Title: Ribosomal biogenesis factor (C8orf59) in Gallus gallus

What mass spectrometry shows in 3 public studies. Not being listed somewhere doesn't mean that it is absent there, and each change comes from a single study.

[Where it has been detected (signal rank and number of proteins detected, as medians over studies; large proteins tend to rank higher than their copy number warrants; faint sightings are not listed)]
- chondrogenic micromass culture  #2700 of 5900 (1 study)

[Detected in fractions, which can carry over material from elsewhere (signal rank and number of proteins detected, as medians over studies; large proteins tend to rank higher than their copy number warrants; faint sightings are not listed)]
- DT40 cells, chromatin  #960 of 4200 (1 study)

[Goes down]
- day 6 vs day 1 of chondrogenic culture — chondrogenic micromass cultures from chicken embryonic limb bud chondroprogenitor cells — quantified only in Day 1 (n=3)

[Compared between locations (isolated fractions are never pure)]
- migrasomes (collagen) vs cell body — Gallus gallus embryo cells — 2.4× lower (n=3)
- migrasomes (trypsin) vs cell body — Gallus gallus embryo cells — 2.9× lower (n=2)